Polyglutamylase complex subunit TTLL1 (TTLL1), Homo sapiens

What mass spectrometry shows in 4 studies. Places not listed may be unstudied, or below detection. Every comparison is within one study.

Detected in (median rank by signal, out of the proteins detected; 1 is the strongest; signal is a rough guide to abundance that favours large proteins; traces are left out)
- iPSC-derived dopaminergic neurons	#5600 of 8800 (1 study)

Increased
- Ngn2-induced neurons (18 days) vs hiPSCs — human hiPSC-derived Ngn2-induced neurons vs human hiPSCs — 5.7x (n=2)
- day 4 vs day 0 of neuronal differentiation — H9 human embryonic stem cells differentiating into induced neurons by NGN2 induction — 1.5x (n=2)
- day 6 vs day 0 of neuronal differentiation — H9 human embryonic stem cells differentiating into induced neurons by NGN2 induction — 2.1x (n=2)
- day 8 vs day 0 of neuronal differentiation — H9 human embryonic stem cells differentiating into induced neurons by NGN2 induction — 2.9x (n=2)
- day 10 vs day 0 of neuronal differentiation — H9 human embryonic stem cells differentiating into induced neurons by NGN2 induction — 3.2x (n=2)
- day 12 vs day 0 of neuronal differentiation — H9 human embryonic stem cells differentiating into induced neurons by NGN2 induction — 3.4x (n=2)
- day 7 of neuronal induction vs undifferentiated iPSCs — human iPSC-derived cells carrying doxycycline-inducible NGN2, cultured feeder-free — quantified only in Day 7 neurons (n=3)
- day 14 of neuronal induction vs undifferentiated iPSCs — human iPSC-derived cells carrying doxycycline-inducible NGN2, cultured feeder-free — quantified only in Day 14 neurons (n=3)